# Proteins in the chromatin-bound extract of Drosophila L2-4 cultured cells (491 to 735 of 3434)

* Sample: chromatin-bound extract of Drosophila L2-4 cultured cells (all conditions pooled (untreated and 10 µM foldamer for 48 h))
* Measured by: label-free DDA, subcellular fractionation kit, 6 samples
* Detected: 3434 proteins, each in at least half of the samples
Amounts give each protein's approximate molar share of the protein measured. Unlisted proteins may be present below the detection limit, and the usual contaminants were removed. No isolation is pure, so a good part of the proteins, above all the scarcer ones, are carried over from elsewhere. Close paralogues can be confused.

| Rank | Gene | Protein | Share (%) | Seen in |
| --- | --- | --- | --- | --- |
| 491 | Polr2B | DNA-directed RNA polymerase II subunit RPB2 | 0.019 | 6/6 |
| 492 | mRpS34 | Mitochondrial ribosomal protein S34 | 0.019 | 6/6 |
| 493 | Actn | Alpha-actinin, sarcomeric | 0.019 | 6/6 |
| 494 | Atg8a | Autophagy-related 8a, isoform A | 0.019 | 6/6 |
| 495 | Opa1 | Dynamin-like 120 kDa protein, mitochondrial | 0.019 | 6/6 |
| 496 | Arp1 | Actin-related protein 1 | 0.019 | 6/6 |
| 497 | Dmel\CG6937 | RRM domain-containing protein | 0.019 | 6/6 |
| 498 | ERp44 | Endoplasmic reticulum protein 44, isoform C | 0.019 | 6/6 |
| 499 | D1 | Chromosomal protein D1 | 0.019 | 5/6 |
| 500 | Dmel\CG6178 | Luciferin 4-monooxygenase | 0.019 | 6/6 |
| 501 | Paics | Bifunctional phosphoribosylaminoimidazole carboxylase/phosphoribosylaminoimidazole succinocarboxamide synthetase | 0.019 | 6/6 |
| 502 | Ak2 | Adenylate kinase 2 | 0.019 | 6/6 |
| 503 | Polr2C | DNA-directed RNA polymerase II subunit RPB3 | 0.019 | 6/6 |
| 504 | galla-2 | MIP18 family protein galla-2 | 0.019 | 4/6 |
| 505 | sel | Protein seele | 0.019 | 6/6 |
| 506 | Dmel\CG6330 | GH09623p | 0.019 | 6/6 |
| 507 | Prosbeta1 | Proteasome subunit beta | 0.019 | 6/6 |
| 508 | Ddx1 | ATP-dependent RNA helicase Ddx1 | 0.018 | 6/6 |
| 509 | sw | Cytoplasmic dynein 1 intermediate chain | 0.018 | 6/6 |
| 510 | mbf1 | Multiprotein Bridging Factor 1 | 0.018 | 6/6 |
| 511 | GstE3 | FI01423p | 0.018 | 6/6 |
| 512 | O-fut1 | GDP-fucose protein O-fucosyltransferase 1 | 0.018 | 6/6 |
| 513 | Pgk | Phosphoglycerate kinase | 0.018 | 6/6 |
| 514 | GH07925p | Short/branched chain specific acyl-CoA dehydrogenase, mitochondrial | 0.018 | 6/6 |
| 515 | Spase25 | Signal peptidase complex subunit 2 | 0.018 | 6/6 |
| 516 | Tap42 | LD07294p | 0.018 | 6/6 |
| 517 | dod | Putative peptidyl-prolyl cis-trans isomerase dodo | 0.018 | 6/6 |
| 518 | RhoGAP92B | Rho GTPase-activating protein 92B | 0.018 | 6/6 |
| 519 | Map205 | 205 kDa microtubule-associated protein | 0.018 | 6/6 |
| 520 | MetRS | Methionine--tRNA ligase, cytoplasmic | 0.018 | 6/6 |
| 521 | Cpsf5 | Cleavage and polyadenylation specificity factor subunit 5 | 0.018 | 6/6 |
| 522 | Mdh1 | Malate dehydrogenase | 0.018 | 6/6 |
| 523 | Dmel\CG31075 | Uncharacterized protein, isoform A | 0.018 | 6/6 |
| 524 | Kap-alpha3 | Importin subunit alpha | 0.018 | 6/6 |
| 525 | sgl | UDP-glucose 6-dehydrogenase | 0.018 | 6/6 |
| 526 | E3 | Dihydrolipoyl dehydrogenase | 0.018 | 6/6 |
| 527 | Dmel\CG12171 | RE01652p | 0.018 | 6/6 |
| 528 | Dhx15 | ATP-dependent RNA helicase DHX15 homolog | 0.018 | 6/6 |
| 529 | GCS2alpha | Glucosidase II subunit alpha | 0.018 | 6/6 |
| 530 | Nt5b | 5' nucleotidase B, isoform E | 0.018 | 6/6 |
| 531 | anon-21Cb | IP13529p | 0.018 | 6/6 |
| 532 | Pp2A-29B | Serine/threonine-protein phosphatase PP2A 65 kDa regulatory subunit | 0.018 | 6/6 |
| 533 | Nc73EF | Oxoglutarate dehydrogenase (succinyl-transferring) | 0.018 | 6/6 |
| 534 | Rpn9 | 26S proteasome non-ATPase regulatory subunit 13 | 0.018 | 6/6 |
| 535 | qkr58E-2 | Quaking related 58E-2, isoform A | 0.017 | 6/6 |
| 536 | Uba5 | Ubiquitin-like modifier-activating enzyme 5 | 0.017 | 6/6 |
| 537 | pic | DNA damage-binding protein 1 | 0.017 | 6/6 |
| 538 | CG13096 | Ribosomal L1 domain-containing protein CG13096 | 0.017 | 6/6 |
| 539 | Dmel\CG5355 | Prolyl endopeptidase | 0.017 | 6/6 |
| 540 | l(1)G0255 | Fumarate hydratase | 0.017 | 6/6 |
| 541 | rept | RuvB-like helicase 2 | 0.017 | 6/6 |
| 542 | tex | FI07663p | 0.017 | 6/6 |
| 543 | Prosbeta4 | Proteasome subunit beta | 0.017 | 6/6 |
| 544 | eIF3m | Eukaryotic translation initiation factor 3 subunit M | 0.017 | 6/6 |
| 545 | Non3 | Ribosome production factor 2 homolog | 0.017 | 6/6 |
| 546 | Got2 | Aspartate aminotransferase | 0.017 | 6/6 |
| 547 | lark | RNA-binding protein lark | 0.017 | 6/6 |
| 548 | Rpn6 | 26S proteasome non-ATPase regulatory subunit 11 | 0.017 | 6/6 |
| 549 | Sams | S-adenosylmethionine synthase | 0.016 | 6/6 |
| 550 | Ciz1 | Ciz1 zinc finger protein, isoform A | 0.016 | 6/6 |
| 551 | Uba2 | SUMO-activating enzyme subunit | 0.016 | 6/6 |
| 552 | wds | Protein will die slowly | 0.016 | 6/6 |
| 553 | Marc | FI02892p | 0.016 | 6/6 |
| 554 | CG1354 | Obg-like ATPase 1 | 0.016 | 6/6 |
| 555 | Spn55B | SD11922p | 0.016 | 6/6 |
| 556 | tral | GH08269p | 0.016 | 6/6 |
| 557 | Polr2A | DNA-directed RNA polymerase II subunit RPB1 | 0.016 | 6/6 |
| 558 | Cyp6a8 | Cytochrome P450 6a8 | 0.016 | 4/6 |
| 559 | sle | Protein slender lobes | 0.016 | 6/6 |
| 560 | SC35 | LD32469p | 0.016 | 4/6 |
| 561 | SsRbeta | Translocon-associated protein subunit beta | 0.016 | 6/6 |
| 562 | CG17896 | Probable methylmalonate-semialdehyde/malonate-semialdehyde dehydrogenase [acylating], mitochondrial | 0.016 | 6/6 |
| 563 | Chc | Clathrin heavy chain | 0.016 | 6/6 |
| 564 | ArgRS | Probable arginine--tRNA ligase, cytoplasmic | 0.016 | 6/6 |
| 565 | Pgam5 | Serine/threonine-protein phosphatase Pgam5, mitochondrial | 0.016 | 6/6 |
| 566 | Cnx99A | Calnexin 99A, isoform A | 0.016 | 6/6 |
| 567 | Dmel\CG8963 | Poly(A) binding protein interacting protein 1, isoform E | 0.016 | 6/6 |
| 568 | Sec61beta | Protein transport protein Sec61 subunit beta | 0.016 | 6/6 |
| 569 | ATPsynB | ATP synthase subunit b, mitochondrial | 0.015 | 6/6 |
| 570 | Rab7 | Ras-related protein Rab7 | 0.015 | 6/6 |
| 571 | Pdhb | Pyruvate dehydrogenase E1 component subunit beta, mitochondrial | 0.015 | 6/6 |
| 572 | Vha44 | V-type proton ATPase subunit C | 0.015 | 6/6 |
| 573 | Dhod | Dihydroorotate dehydrogenase (quinone), mitochondrial | 0.015 | 6/6 |
| 574 | Rpt6 | 26S proteasome regulatory subunit 8 | 0.015 | 6/6 |
| 575 | GlnRS | Probable glutamine--tRNA ligase | 0.015 | 6/6 |
| 576 | Dmel\CG9391 | Inositol-1-monophosphatase | 0.015 | 6/6 |
| 577 | Rpn1 | 26S proteasome non-ATPase regulatory subunit 2 | 0.015 | 6/6 |
| 578 | Nop10 | H/ACA ribonucleoprotein complex subunit 3 | 0.015 | 5/6 |
| 579 | Bub3 | Bub3, isoform A | 0.015 | 6/6 |
| 580 | Dmel\CG5886 | GH01188p | 0.015 | 6/6 |
| 581 | beta'COP | Coatomer subunit beta' | 0.015 | 6/6 |
| 582 | Rpn10 | 26S proteasome non-ATPase regulatory subunit 4 | 0.015 | 6/6 |
| 583 | kuk | Kugelkern, isoform A | 0.015 | 6/6 |
| 584 | Ubc10 | Ubiquitin-conjugating enzyme E2-18 kDa | 0.015 | 6/6 |
| 585 | Dmel\CG11858 | Peptidyl-prolyl cis-trans isomerase | 0.015 | 6/6 |
| 586 | Rpt5 | 26S proteasome regulatory complex subunit p50 | 0.015 | 6/6 |
| 587 | Dmel\CG10418 | U6 snRNA-associated Sm-like protein LSm2 | 0.015 | 6/6 |
| 588 | AP-1-2beta | AP complex subunit beta | 0.015 | 6/6 |
| 589 | boca | LDLR chaperone boca | 0.015 | 6/6 |
| 590 | Mettl1 | tRNA (guanine-N(7)-)-methyltransferase | 0.015 | 6/6 |
| 591 | AP-2mu | Adaptor protein complex 2, mu subunit, isoform A | 0.015 | 6/6 |
| 592 | Dmel\CG5515 | FI08802p | 0.014 | 6/6 |
| 593 | Hsdl2 | Hydroxysteroid dehydrogenase-like protein 2 | 0.014 | 6/6 |
| 594 | Aats-trp | Tryptophanyl-tRNA synthetase | 0.014 | 6/6 |
| 595 | Rpn11 | 26S proteasome non-ATPase regulatory subunit 14 | 0.014 | 6/6 |
| 596 | Anp32a | Acidic leucine-rich nuclear phosphoprotein 32 family member A | 0.014 | 4/6 |
| 597 | Nup75 | Nuclear pore complex protein Nup75 | 0.014 | 6/6 |
| 598 | Rpn2 | 26S proteasome non-ATPase regulatory subunit 1 | 0.014 | 6/6 |
| 599 | Dmel\CG18178 | GH03795p | 0.014 | 5/6 |
| 600 | Nup43 | Nucleoporin 43kD | 0.014 | 6/6 |
| 601 | Atpalpha | Sodium/potassium-transporting ATPase subunit alpha | 0.014 | 6/6 |
| 602 | shrb | Charged multivesicular body protein 4 | 0.014 | 6/6 |
| 603 | Prosbeta5 | Proteasome subunit beta | 0.014 | 6/6 |
| 604 | RpL7-like | IP16805p | 0.014 | 6/6 |
| 605 | Rala | small monomeric GTPase | 0.014 | 6/6 |
| 606 | Rpt2 | 26S proteasome regulatory subunit 4 | 0.014 | 6/6 |
| 607 | Nmt | Glycylpeptide N-tetradecanoyltransferase | 0.014 | 6/6 |
| 608 | RFeSP | Cytochrome b-c1 complex subunit Rieske, mitochondrial | 0.014 | 6/6 |
| 609 | Uck | Uridine-cytidine kinase | 0.014 | 6/6 |
| 610 | Bap55 | Brahma associated protein 55kD | 0.014 | 6/6 |
| 611 | alpha-KGDHC | Dihydrolipoyllysine-residue succinyltransferase component of 2-oxoglutarate dehydrogenase complex, mitochondrial | 0.014 | 6/6 |
| 612 | CHOp24 | CHOp24, isoform A | 0.014 | 6/6 |
| 613 | alpha-Est7 | Carboxylic ester hydrolase | 0.014 | 6/6 |
| 614 | Sod2 | Superoxide dismutase [Mn], mitochondrial | 0.013 | 6/6 |
| 615 | Prosalpha4 | Proteasome subunit alpha type-7-1 | 0.013 | 6/6 |
| 616 | Ras85D | Ras-like protein 1 | 0.013 | 6/6 |
| 617 | Clc | Clathrin light chain | 0.013 | 6/6 |
| 618 | Trap1 | Heat shock protein 75 kDa, mitochondrial | 0.013 | 6/6 |
| 619 | TfIIS | Transcription elongation factor S-II | 0.013 | 6/6 |
| 620 | RnrS | Ribonucleoside-diphosphate reductase subunit M2 | 0.013 | 6/6 |
| 621 | dj-1beta | Protein dj-1beta | 0.013 | 6/6 |
| 622 | Rac1 | Ras-related protein Rac1 | 0.013 | 6/6 |
| 623 | Acat2 | Uncharacterized protein | 0.013 | 6/6 |
| 624 | Rpt4 | Regulatory particle triple-A ATPase 4 | 0.013 | 6/6 |
| 625 | Got1 | Glutamate oxaloacetate transaminase 1, isoform A | 0.013 | 6/6 |
| 626 | CtBP | C-terminal binding protein, isoform I | 0.013 | 6/6 |
| 627 | Karybeta3 | FI07923p | 0.013 | 6/6 |
| 628 | Hcf | Host cell factor | 0.013 | 6/6 |
| 629 | eIF3c | Eukaryotic translation initiation factor 3 subunit C | 0.013 | 6/6 |
| 630 | alt | Aluminum tubes, isoform G | 0.013 | 6/6 |
| 631 | bsf | Bicoid stability factor | 0.013 | 6/6 |
| 632 | Imp | IGF-II mRNA-binding protein, isoform K | 0.013 | 6/6 |
| 633 | Sec61alpha | DSec61alpha | 0.013 | 6/6 |
| 634 | Dmel\CG11857 | Protein RER1 | 0.013 | 6/6 |
| 635 | Aats-asn | Asparagine--tRNA ligase | 0.013 | 6/6 |
| 636 | CG9705 | Cold shock domain-containing protein CG9705 | 0.013 | 5/6 |
| 637 | Rpn7 | 26S proteasome non-ATPase regulatory subunit 6 | 0.013 | 6/6 |
| 638 | Dmel\CG3847 | LD24968p | 0.013 | 6/6 |
| 639 | Grx3 | LD40224p | 0.013 | 6/6 |
| 640 | Dmel\CG3808 | RRM domain-containing protein | 0.013 | 6/6 |
| 641 | Dmel\CG10375 | LD07883p | 0.013 | 6/6 |
| 642 | Rpn8 | 26S proteasome non-ATPase regulatory subunit 7 | 0.013 | 6/6 |
| 643 | Ubqn | Ubiquilin-like protein | 0.013 | 6/6 |
| 644 | mago | Protein mago nashi | 0.013 | 6/6 |
| 645 | Trl | Transcription activator GAGA | 0.013 | 6/6 |
| 646 | Nup58 | Nuclear pore complex protein Nup58 | 0.013 | 6/6 |
| 647 | PCB | Pyruvate carboxylase | 0.012 | 6/6 |
| 648 | Gdh | Glutamate dehydrogenase, mitochondrial | 0.012 | 6/6 |
| 649 | Prosbeta2 | Proteasome subunit beta | 0.012 | 6/6 |
| 650 | ras | Inosine-5'-monophosphate dehydrogenase | 0.012 | 6/6 |
| 651 | Dmel\CG8545 | LD11307p | 0.012 | 6/6 |
| 652 | twf | Twinfilin | 0.012 | 6/6 |
| 653 | LSm-4-RB | U6 snRNA-associated Sm-like protein LSm4 | 0.012 | 6/6 |
| 654 | coro | Coronin | 0.012 | 6/6 |
| 655 | Vps4 | Vesicle-fusing ATPase | 0.012 | 6/6 |
| 656 | path | Proton-coupled amino acid transporter-like protein pathetic | 0.012 | 6/6 |
| 657 | Rat1 | 5'-3' exoribonuclease 2 homolog | 0.012 | 6/6 |
| 658 | parvin | GH23568p | 0.012 | 6/6 |
| 659 | ps | RNA-binding protein Pasilla | 0.012 | 6/6 |
| 660 | Wdr82 | WD repeat-containing protein 82 | 0.012 | 6/6 |
| 661 | Mpcp | Phosphate carrier protein, mitochondrial | 0.012 | 6/6 |
| 662 | Ssrp | FACT complex subunit Ssrp1 | 0.012 | 6/6 |
| 663 | EMC7 | ER membrane protein complex subunit 7 | 0.012 | 6/6 |
| 664 | Tina-1 | Troponin C-akin-1 protein | 0.012 | 6/6 |
| 665 | eIF5 | Eukaryotic translation initiation factor 5 | 0.012 | 6/6 |
| 666 | Spp | SD07518p | 0.012 | 6/6 |
| 667 | Acsl | Acyl-CoA synthetase long-chain, isoform A | 0.012 | 6/6 |
| 668 | Rab18 | GH11193p | 0.012 | 6/6 |
| 669 | Psat | Phosphoserine aminotransferase | 0.012 | 5/6 |
| 670 | alpha-PheRS | Phenylalanine--tRNA ligase alpha subunit | 0.012 | 6/6 |
| 671 | CG6693 | J domain-containing protein CG6693 | 0.012 | 6/6 |
| 672 | BcDNA:LD06317 | GEO05053p1 | 0.012 | 6/6 |
| 673 | Cyt-b5 | Cytochrome b5 | 0.012 | 6/6 |
| 674 | Eip55E | Gamma-cystathionase | 0.012 | 4/6 |
| 675 | LeuRS | Leucyl-tRNA synthetase | 0.012 | 6/6 |
| 676 | Pus1 | Pseudouridine synthase 1, isoform B | 0.012 | 6/6 |
| 677 | Nup98-96 | Nuclear pore complex protein Nup98-Nup96 | 0.012 | 6/6 |
| 678 | Prat | Amidophosphoribosyltransferase | 0.012 | 6/6 |
| 679 | Rpn3 | Probable 26S proteasome non-ATPase regulatory subunit 3 | 0.012 | 6/6 |
| 680 | Mecr | Enoyl-[acyl-carrier-protein] reductase, mitochondrial | 0.011 | 6/6 |
| 681 | Gnpnat | Probable glucosamine 6-phosphate N-acetyltransferase | 0.011 | 6/6 |
| 682 | Wbp2 | WW domain binding protein 2, isoform F | 0.011 | 6/6 |
| 683 | Tom40 | Mitochondrial import receptor subunit TOM40 homolog 1 | 0.011 | 6/6 |
| 684 | dpa | DNA replication licensing factor MCM4 | 0.011 | 6/6 |
| 685 | R5_2R:11947059..11948303 | LD33689p | 0.011 | 4/6 |
| 686 | alphaCOP | Coatomer subunit alpha | 0.011 | 6/6 |
| 687 | Dmel\CG15019 | GEO12024p1 | 0.011 | 6/6 |
| 688 | Nfs1 | Cysteine desulfurase, mitochondrial | 0.011 | 6/6 |
| 689 | ssx | Protein sex-lethal | 0.011 | 5/6 |
| 690 | Vinc | Vinculin | 0.011 | 6/6 |
| 691 | Vha36-1 | V-type proton ATPase subunit D 1 | 0.011 | 6/6 |
| 692 | dHspB8 | LD37169p | 0.011 | 6/6 |
| 693 | EMC8-9 | ER membrane protein complex subunit 8/9 homolog | 0.011 | 6/6 |
| 694 | PH4alphaEFB | Procollagen-proline 4-dioxygenase | 0.011 | 6/6 |
| 695 | emb | Exportin-1 | 0.011 | 6/6 |
| 696 | Vps2 | RH72336p | 0.011 | 6/6 |
| 697 | Atx2 | Ataxin-2 homolog | 0.011 | 6/6 |
| 698 | Dmel\CG3548 | Regulatory protein zeste | 0.011 | 5/6 |
| 699 | Ostgamma | GH11935p | 0.011 | 6/6 |
| 700 | Idh3a | Probable isocitrate dehydrogenase [NAD] subunit alpha, mitochondrial | 0.011 | 6/6 |
| 701 | Psi | P-element somatic inhibitor, isoform A | 0.011 | 6/6 |
| 702 | ste24a | CAAX prenyl protease | 0.011 | 6/6 |
| 703 | Mcm2 | DNA replication licensing factor Mcm2 | 0.011 | 6/6 |
| 704 | Dmel\CG1673 | Branched-chain-amino-acid aminotransferase | 0.011 | 6/6 |
| 705 | VhaAC45 | V-type proton ATPase subunit S1 | 0.011 | 6/6 |
| 706 | Spase22-23 | Signal peptidase complex subunit 3 | 0.011 | 6/6 |
| 707 | Dmel\CG9135 | CG9135 protein | 0.011 | 6/6 |
| 708 | pepCG10602 | Leukotriene A(4) hydrolase | 0.011 | 6/6 |
| 709 | Rrp5 | rRNA biogenesis protein RRP5 | 0.011 | 6/6 |
| 710 | CG1218 | Histone PARylation factor 1-like | 0.011 | 6/6 |
| 711 | me31B | ATP-dependent RNA helicase me31b | 0.011 | 6/6 |
| 712 | CG17556-RA | ER membrane protein complex subunit 2 | 0.011 | 6/6 |
| 713 | Tm1 | Tropomyosin 1, isoform Q | 0.011 | 6/6 |
| 714 | Ahcy | Adenosylhomocysteinase | 0.011 | 6/6 |
| 715 | ens | Ensconsin, isoform E | 0.01 | 6/6 |
| 716 | EG:22E5.5 | Uncharacterized protein, isoform A | 0.01 | 6/6 |
| 717 | Snx3 | Sorting nexin-3 | 0.01 | 6/6 |
| 718 | eIF4G | Eukaryotic translation initiation factor 4G1, isoform B | 0.01 | 6/6 |
| 719 | CG5044-RB | 3-hydroxyisobutyryl-CoA hydrolase, mitochondrial | 0.01 | 6/6 |
| 720 | Polr1F | RNA polymerase I subunit F | 0.01 | 6/6 |
| 721 | EMC1 | ER membrane protein complex subunit 1 | 0.01 | 6/6 |
| 722 | Non2 | LD45195p | 0.01 | 4/6 |
| 723 | Art1 | Arginine methyltransferase 1 | 0.01 | 6/6 |
| 724 | Nup37 | Nucleoporin Nup37 | 0.01 | 6/6 |
| 725 | Arc2 | Activity-regulated cytoskeleton associated protein 2 | 0.01 | 6/6 |
| 726 | Lasp | LIM and SH3 domain protein Lasp | 0.01 | 6/6 |
| 727 | Pmm2 | Phosphomannomutase | 0.01 | 6/6 |
| 728 | Glo1 | Glyoxalase I | 0.01 | 6/6 |
| 729 | Prosalpha5 | Proteasome subunit alpha type-5 | 0.01 | 6/6 |
| 730 | betaCOP | Coatomer subunit beta | 0.01 | 6/6 |
| 731 | Glys | Glycogen [starch] synthase | 0.01 | 6/6 |
| 732 | HP1b | FI06908p | 0.01 | 6/6 |
| 733 | Dmel\CG1371 | Nodal modulator 3 | 0.01 | 6/6 |
| 734 | nclb | Periodic tryptophan protein 1 homolog | 0.01 | 6/6 |
| 735 | GstD1 | Glutathione S-transferase D1 | 0.01 | 6/6 |